== Serine/arginine-rich splicing factor SR30 (SR30), Arabidopsis thaliana ==

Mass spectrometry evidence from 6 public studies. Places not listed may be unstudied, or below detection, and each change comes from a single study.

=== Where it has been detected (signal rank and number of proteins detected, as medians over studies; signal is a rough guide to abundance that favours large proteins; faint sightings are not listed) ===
  whole plant: no. 3600 of 10000 (1 study)
  seed: no. 3400 of 7800 (1 study)

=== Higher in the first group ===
  ciaf1-1 mutant vs wild type Col-0, in leaves of mature rosette of Arabidopsis thaliana: 1.7x (n=2)
  150 mM NaCl for 2 days vs untreated, in Col-0, in seedlings of Arabidopsis thaliana Col-0: 2.6x (n=3)
  150 mM NaCl for 2 days vs untreated, in bes1-D, in seedlings of Arabidopsis thaliana bes1-D mutant: 3.4x (n=3)

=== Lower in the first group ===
  nitrogen starvation vs control with nitrogen, in Arabidopsis thaliana Col-0 plants: 1.7x (n=4)

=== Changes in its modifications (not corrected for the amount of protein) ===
  S219 phosphorylation (Q9XFR5): phosphate vs phosphite, in Arabidopsis thaliana suspension cell cultures: 13x lower (n=3)
  S221 phosphorylation (Q9XFR5): phosphate vs phosphate-starved, in Arabidopsis thaliana suspension cell cultures: 5x lower (n=4)
  S221 phosphorylation (Q9XFR5): phosphate vs phosphite, in Arabidopsis thaliana suspension cell cultures: 13x lower (n=3)
  S225 phosphorylation (Q9XFR5): phosphate vs phosphite, in Arabidopsis thaliana suspension cell cultures: 9.9x lower (n=3)